# PI 18:2_20:4

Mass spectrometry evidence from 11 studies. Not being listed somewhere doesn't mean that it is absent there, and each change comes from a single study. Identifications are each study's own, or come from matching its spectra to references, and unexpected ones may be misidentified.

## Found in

- basal ganglia (Mus musculus) | 2 studies
- cerebellum (Mus musculus) | 2 studies
- cerebral cortex (Mus musculus) | 2 studies
- hippocampus (Mus musculus) | 2 studies
- hypothalamus (Mus musculus) | 2 studies
- medulla (Mus musculus) | 2 studies
- midbrain (Mus musculus) | 2 studies
- olfactory bulb (Mus musculus) | 2 studies
- pons (Mus musculus) | 2 studies
- thalamus (Mus musculus) | 2 studies
- liver (Mus musculus) | 2 studies
- whole body (Haemonchus contortus) | 1 study
- tongue (Homo sapiens) | 1 study
- A375 cells (Homo sapiens) | 1 study
- MIA PaCa-2 cells (Homo sapiens) | 1 study
- heart (Mus musculus) | 1 study
- bone marrow-derived macrophages (Mus musculus) | 1 study

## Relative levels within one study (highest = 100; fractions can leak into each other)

- Mus musculus: cerebellum 100, hippocampus 79, cerebral cortex 76, olfactory bulb 74, down to hypothalamus 45

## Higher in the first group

- LPS plus IFNγ vs untreated, in bone marrow-derived macrophages from mice: 2-fold (n=4)

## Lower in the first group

- lauric acid-rich diet vs normal chow, both with vehicle, in plasma of female mice with experimental autoimmune encephalomyelitis: 4.5-fold (n=9)